TCDM_06825 (Uncharacterized protein), Trypanosoma cruzi [V5BFQ6]

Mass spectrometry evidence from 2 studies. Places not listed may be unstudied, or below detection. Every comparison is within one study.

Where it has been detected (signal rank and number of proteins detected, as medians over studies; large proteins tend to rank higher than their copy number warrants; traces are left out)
- cultured cells (Trypanosoma cruzi with Rattus norvegicus)  rank 190 of 3100 (1 study)
- cultured cells  rank 500 of 3400 (2 studies, 460 to 540)

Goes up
- amastigotes vs epimastigotes — Trypanosoma cruzi Sylvio X10 amastigotes purified from infected H9-C2 cardiomyocyte cultures vs Trypanosoma cruzi Sylvio X10 epimastigotes from axenic culture — 2.5x (n=4)
- cell-derived trypomastigotes vs epimastigotes — Trypanosoma cruzi Sylvio X10 cell culture-derived trypomastigotes from infected H9-C2 cardiomyocyte cultures vs Trypanosoma cruzi Sylvio X10 epimastigotes from axenic culture — 2x (n=4)